Title: Tc00.1047053508461.290, 4E-interacting protein in Trypanosoma cruzi

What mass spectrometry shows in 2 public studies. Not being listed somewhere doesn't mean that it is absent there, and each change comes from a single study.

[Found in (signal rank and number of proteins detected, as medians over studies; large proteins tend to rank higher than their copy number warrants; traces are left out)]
* amastigotes [no. 770 of 4700 (1 study)]
* trypomastigotes [no. 1100 of 3400 (1 study)]
* cultured cells [no. 920 of 1900 (1 study)]
* epimastigotes [no. 2000 of 7500 (1 study)]

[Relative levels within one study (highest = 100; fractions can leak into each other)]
* amastigotes 100, trypomastigotes 79, epimastigotes 34

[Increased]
* amastigote vs epimastigote stage [Trypanosoma cruzi CL Brener parasites]: 2.8x (n=8)